pyruvate dehydrogenase (acetyl-transferring) (CHLRE_03g194200v5), Chlamydomonas reinhardtii

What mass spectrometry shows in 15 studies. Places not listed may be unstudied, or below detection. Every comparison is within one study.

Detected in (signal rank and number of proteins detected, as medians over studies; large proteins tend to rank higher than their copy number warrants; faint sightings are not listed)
* cultured cells [no. 440 of 2400 (14 studies, middle half 390 to 600)]

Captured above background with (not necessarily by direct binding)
* uL5c-HA pull-down vs untagged control, both at 25 °C, in anti-HA pull-downs of plastid ribosomes (uL5c-HA) from Chlamydomonas reinhardtii CC-1690 cells vs anti-HA pull-downs from Chlamydomonas reinhardtii CC-1690 cells without HA-tagged protein: 8.3-fold (n=3)
* uL5c-HA pull-down vs untagged control, both after 15 min at 40 °C, in anti-HA pull-downs of plastid ribosomes (uL5c-HA) from Chlamydomonas reinhardtii CC-1690 cells vs anti-HA pull-downs from Chlamydomonas reinhardtii CC-1690 cells without HA-tagged protein: 5.5-fold (n=3)